Title: Ribitol

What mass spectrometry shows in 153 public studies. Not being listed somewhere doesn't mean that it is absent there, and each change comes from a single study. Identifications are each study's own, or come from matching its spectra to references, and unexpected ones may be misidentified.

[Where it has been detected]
• blood plasma (Homo sapiens) [17 studies]
• blood serum (Mus musculus) [15 studies]
• liver (Mus musculus) [8 studies]
• urine (Homo sapiens) [7 studies]
• blood plasma (Mus musculus) [6 studies]
• blood serum (Homo sapiens) [5 studies]
• feces (Homo sapiens) [4 studies]
• skeletal muscle (Bos taurus) [3 studies]
• cerebrospinal fluid (Homo sapiens) [3 studies]
• feces (Mus musculus) [3 studies]
• heart (Mus musculus) [3 studies]
• leaf (Arabidopsis thaliana) [2 studies]
• PC-3 cells (Homo sapiens) [2 studies]
• liver (Homo sapiens) [2 studies]
• cerebellum (Homo sapiens) [2 studies]
• leaf (Lactuca sativa) [2 studies]
• kidney (Mus musculus) [2 studies]
• bone marrow-derived macrophages (Mus musculus) [2 studies]
• skeletal muscle (Mus musculus) [2 studies]
• cecal contents (Mus musculus) [2 studies]
• right ventricle (Rattus norvegicus) [2 studies]
• cultured cells (Saccharomyces cerevisiae) [2 studies]
• seedling shoots (Arabidopsis thaliana) [1 study]
• inflorescence (Arabidopsis thaliana) [1 study]
• root (Arabidopsis thaliana) [1 study]
• cultured cells (Auxenochlorella protothecoides) [1 study]
• cultured cells (Beauveria bassiana) [1 study]
• edible part (Beta vulgaris) [1 study]
• blood plasma (Bos taurus) [1 study]
• uterine fluid (Bos taurus) [1 study]
• leaf (Brassica nigra) [1 study]
• duodenum (Canis lupus familiaris) [1 study]
• ileum (Canis lupus familiaris) [1 study]
• colon (Canis lupus familiaris) [1 study]
• rectum (Canis lupus familiaris) [1 study]
• MDCK cells (Canis lupus familiaris) [1 study]
• edible part (Capsicum annuum) [1 study]
• whole larvae (Centroptilum triangulifer) [1 study]
• edible part (Cicer arietinum) [1 study]
• mother bulb (Corydalis yanhusuo) [1 study]
• son bulb (Corydalis yanhusuo) [1 study]
• edible part (Daucus carota) [1 study]
• whole body (Drosophila melanogaster) [1 study]
• head (Drosophila melanogaster) [1 study]
• larva (Duponchelia fovealis) [1 study]
• larva (Duponchelia fovealis with Beauveria bassiana) [1 study]
• cultured cells (Escherichia coli) [1 study]
• feces (Felis catus) [1 study]
• edible part (Fragaria x ananassa) [1 study]
• edible part (Glycine max) [1 study]
• cultured cells (Haemophilus influenzae) [1 study]
• pancreas (Homo sapiens) [1 study]
• breast (Homo sapiens) [1 study]
• MDA-MB-468 cells (Homo sapiens) [1 study]
• scalp (Homo sapiens) [1 study]
• saliva (Homo sapiens) [1 study]
• K562 cells (Homo sapiens) [1 study]
• breast milk (Homo sapiens) [1 study]
• blood serum (Homo sapiens with Plasmodium falciparum) [1 study]
• feces (Homo sapiens with microbial community) [1 study]
• HOG cells (Homo sapiens) [1 study]
• hPSC-derived Schwann cells (Homo sapiens) [1 study]
• fallopian tube epithelial cells (Homo sapiens) [1 study]
• ovarian cancer cells (Homo sapiens) [1 study]
• amniotic fluid (Homo sapiens) [1 study]
• inferior temporal gyrus (Homo sapiens) [1 study]
• rectal tumor (Homo sapiens) [1 study]
• cortical organoids (Homo sapiens) [1 study]
• pulmonary artery smooth muscle cells (Homo sapiens) [1 study]
• lung tumor (Homo sapiens) [1 study]
• HEK293 cells (Homo sapiens) [1 study]
• HEK293T cells (Homo sapiens) [1 study]
• MDA-MB-231 cells (Homo sapiens) [1 study]
• glioma stem cells (Homo sapiens) [1 study]
• edible part (Lactuca sativa) [1 study]
• edible part (Malus domestica) [1 study]
• pupa (Megachile rotundata) [1 study]
• bone marrow (Mus musculus) [1 study]
• hindbrain (Mus musculus) [1 study]
• lung (Mus musculus) [1 study]
• glioblastoma neurospheres (Mus musculus) [1 study]
• blood serum (Mus musculus with Pseudomonas aeruginosa) [1 study]
• cecal contents (Mus musculus with Clostridium sporogenes) [1 study]
• feces (Mus musculus with Clostridium sporogenes) [1 study]
• urine (Mus musculus) [1 study]
• brain (Mus musculus) [1 study]
• blood plasma (Mus musculus with Plasmodium chabaudi) [1 study]
• cecum (Mus musculus with Escherichia coli) [1 study]
• cecum (Mus musculus) [1 study]
• heart ventricle (Mus musculus) [1 study]
• subcutaneous adipose tissue (Mus musculus) [1 study]
• cecal contents (Mus musculus with Eggerthella lenta) [1 study]
• large intestine contents (Mus musculus) [1 study]
• large intestine contents (Mus musculus with Eggerthella lenta) [1 study]
• small intestine contents (Mus musculus) [1 study]
• small intestine contents (Mus musculus with Eggerthella lenta) [1 study]
• cultured kidney cells (Mus musculus) [1 study]
• colon mucosa (Mus musculus) [1 study]
• cerebral cortex (Mus musculus) [1 study]
• extensor digitorum longus muscle (Mus musculus) [1 study]
• soleus muscle (Mus musculus) [1 study]
• lung tumor-derived cell lines (Mus musculus) [1 study]
• gastrocnemius muscle (Mus musculus) [1 study]
• CD4+ T cells (Mus musculus) [1 study]
• CD8+ T cells (Mus musculus) [1 study]
• leaf (Nicotiana tabacum) [1 study]
• leaf (Nicotiana tabacum with Cucumber mosaic virus) [1 study]
• edible part (Ocimum basilicum) [1 study]
• edible part (Olea europaea) [1 study]
• whole plant (Oryza sativa) [1 study]
• rumen fluid (Ovis aries) [1 study]
• leaf (Panicum maximum) [1 study]
• edible part (Phaseolus vulgaris) [1 study]
• fruit (Phoenix dactylifera) [1 study]
• leaf (Populus tremula x Populus tremuloides) [1 study]
• edible part (Prunus persica) [1 study]
• edible part (Pyrus communis) [1 study]
• duodenum (Rattus norvegicus) [1 study]
• ileum (Rattus norvegicus) [1 study]
• heart (Rattus norvegicus) [1 study]
• liver (Rattus norvegicus) [1 study]
• blood serum (Rattus norvegicus) [1 study]
• hippocampus (Rattus norvegicus) [1 study]
• esophageal epithelium (Rattus norvegicus) [1 study]
• cerebral cortex (Rattus norvegicus) [1 study]
• blood plasma (Rattus norvegicus) [1 study]
• edible part (Solanum lycopersicum) [1 study]
• edible part (Spinacia oleracea) [1 study]
• cultured cells (Staphylococcus aureus) [1 study]
• feces (Sus scrofa) [1 study]
• feces (Sus scrofa with Escherichia coli) [1 study]
• root (Thesium chinense) [1 study]
• haustorium (Thesium chinense) [1 study]
• edible part (Zea mays) [1 study]
• feces (microbial community with Canis lupus familiaris) [1 study]
• feces (microbial community with Homo sapiens) [1 study]
• cultured cells (microbial community) [1 study]

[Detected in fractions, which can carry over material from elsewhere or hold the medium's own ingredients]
• cultured cells, culture medium (Escherichia coli) [1 study]
• lymphoblastoid cell lines, culture medium (Homo sapiens) [1 study]
• reactor water, culture medium (microbial community) [1 study]

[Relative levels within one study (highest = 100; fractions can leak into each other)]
• Canis lupus familiaris: duodenum 100, ileum 21, rectum 9, colon 7

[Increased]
• cows with metritis vs cows without metritis, at calving [blood plasma of Holstein dairy cows]: 2-fold (n=51)
• LPS + IFN-gamma (18 h) vs untreated, in wild-type cells [bone marrow-derived macrophages from mice]: 3.5-fold (n=4)
• amoxicillin vs vehicle [luminal contents of the cecum of C57BL/6 mice]: 8-fold (n=6)
• amoxicillin vs vehicle [luminal contents of the colon of C57BL/6 mice]: 18-fold (n=5)
• concanamycin A vs DMSO, wild-type [Saccharomyces cerevisiae cells grown in YPAD medium]: 4.8-fold (n=4)
• rapamycin vs DMSO, wild-type [Saccharomyces cerevisiae cells grown in YPAD medium]: 1.5-fold (n=4)
• concanamycin A vs DMSO, wild-type [Saccharomyces cerevisiae cells grown in SD medium with leucine]: 1.7-fold (n=3)
• 6 months vs 2.5 months of age [feces of children]: 2.2-fold (n=192)
• high-cellulose purified diet vs low-fiber purified diet, both with anti-PD-1 [feces of female C57BL/6J mice bearing subcutaneous tumors]: 2.7-fold (n=6)
• high-cellulose purified diet with 8% inulin vs low-fiber purified diet, both with anti-PD-1 [feces of female C57BL/6J mice bearing subcutaneous tumors]: 2.3-fold (n=6)
• transverse aortic constriction vs sham surgery, both on vehicle [heart tissue of mice]: 1.8-fold (n=4)
• pasture-finished vs grain-finished [cooked pectoralis profundus muscle of Black Angus cattle]: 1.7-fold (n=17)
• obesity vs normal weight [urine of girls]: 1.8-fold (n=7)

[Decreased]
• Th17 conditions vs no added cytokines, wild type [in vitro differentiated CD4+ T cells from wild-type C57BL/6 mice]: 2.6-fold (n=3)
• VISA mutant 2 vs parent strain MM66 [cells of Staphylococcus aureus hVISA strain MM66]: 1.9-fold (n=3)
• VISA mutant 3 vs parent strain MM66 [cells of Staphylococcus aureus hVISA strain MM66]: 2.6-fold (n=3)
• week 4 vs week 1 after diagnosis [stool of people with primary Clostridioides difficile infection]: 3.2-fold (n=36)
• Altered Schaedler Flora colonization vs germ-free [feces of adult C57BL/6 mice]: 2-fold (n=7)
• specific-pathogen-free microbiota vs germ-free [feces of adult C57BL/6 mice]: 59-fold (n=6)
• TRAP1 knockout vs wild type, both DMSO-treated [human HEK293 cells]: 1.5-fold (n=3)
• 1000 nM methotrexate (24 h) vs vehicle [human K562 cells]: 5-fold (n=10)
• blue LED (470 nm) vs white fluorescent light, 1 day at 300 µmol/(m2 s) [third leaf of red leaf lettuce (cv. Banchu Red Fire) seedlings grown hydroponically]: 1.9-fold (n=4)
• 2.0% PEG6000 vs no PEG6000 in wild type [leaves of in vitro cultured hybrid aspen T89 shoots]: 2-fold (n=5)
• 2.0% PEG6000 vs no PEG6000 in AtGolS2 line 5 [leaves of in vitro cultured hybrid aspen T89 shoots]: 2.9-fold (n=5)
• CSF1-Fc vs saline, both after 24 h fast [liver of adult male C57BL/6J mice]: 7.1-fold (n=4)
• fluid shear stress (10 pulses) vs unsheared suspension control [human MDA-MB-231 breast cancer cells]: 1.6-fold (n=4)
• homocysteine medium (12 h) vs methionine medium [human MDA-MB-468 breast cancer cells]: 3.5-fold (n=4)
• maturity period vs expansion period [mother bulbs of field-grown Corydalis yanhusuo]: 3-fold (n=3)
• melanized pupae vs red-eye pupae [whole pupae of the alfalfa leafcutting bee Megachile rotundata]: 3.8-fold (n=20)
• SCAP knockout vs wild type, anti-CD40 24 h [splenic B cells isolated from mice]: 2.4-fold (n=4)

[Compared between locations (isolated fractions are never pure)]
• ileum vs duodenum [intestinal contents of healthy adult dogs]: 5.6-fold lower (n=6)